**Equus caballus IKBIP, IKBKB interacting protein**

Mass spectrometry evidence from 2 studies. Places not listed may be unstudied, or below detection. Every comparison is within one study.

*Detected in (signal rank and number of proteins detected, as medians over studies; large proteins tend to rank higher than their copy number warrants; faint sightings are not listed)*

  myofibroblasts: no. 540 of 3200 (1 study)
  superficial digital flexor tendon: no. 2600 of 4600 (1 study)
  common digital extensor tendon: no. 2500 of 3800 (1 study)